LGP1 – Homolog of mouse LGP1, isoform CRA_a, Homo sapiens

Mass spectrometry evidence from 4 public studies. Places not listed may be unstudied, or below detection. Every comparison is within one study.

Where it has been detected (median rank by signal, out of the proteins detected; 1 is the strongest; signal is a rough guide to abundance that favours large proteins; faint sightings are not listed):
• craniopharyngioma; rank 2400 of 5300 (1 study)
• T2 cells; rank 2500 of 4700 (1 study)
• AML cells; rank 3700 of 5700 (1 study)

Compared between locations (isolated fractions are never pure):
• blood vessels vs alveoli [laser-microdissected formalin-fixed paraffin-embedded lung sections from people with idiopathic pulmonary fibrosis]: 7.4x lower (n=3)